Title: rpsQ (Small ribosomal subunit protein uS17) in Mycobacterium tuberculosis [P9WH51]

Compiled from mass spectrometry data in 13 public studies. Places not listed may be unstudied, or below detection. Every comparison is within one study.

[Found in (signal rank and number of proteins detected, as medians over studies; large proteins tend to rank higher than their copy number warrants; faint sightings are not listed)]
cultured cells — #210 of 2000 (11 studies, middle half 140 to 340)

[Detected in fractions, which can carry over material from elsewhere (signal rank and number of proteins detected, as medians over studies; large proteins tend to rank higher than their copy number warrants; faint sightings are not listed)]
cultured cells, inner membrane domain — #130 of 570 (1 study)

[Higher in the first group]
acid stress pH 4.5 vs pH 6.5 — culture filtrate of Mycobacterium tuberculosis clinical isolate S169 cultures — 2.9-fold (n=3)